Title: PAP15 – Purple acid phosphatase 15 in Arabidopsis thaliana

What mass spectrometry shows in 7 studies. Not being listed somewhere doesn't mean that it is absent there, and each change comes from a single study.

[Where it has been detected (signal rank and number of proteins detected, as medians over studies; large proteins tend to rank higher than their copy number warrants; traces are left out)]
root; no. 3400 of 7100 (4 studies, 3100 to 3800)
seedling; no. 3400 of 5000 (3 studies, 3300 to 3700)

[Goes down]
72 h white light vs 0 h (etiolated), in whole seedlings of Arabidopsis thaliana Col-0 grown 3 days in the dark: 2.4x (n=3)
96 h white light vs 0 h (etiolated), in whole seedlings of Arabidopsis thaliana Col-0 grown 3 days in the dark: 2.8x (n=3)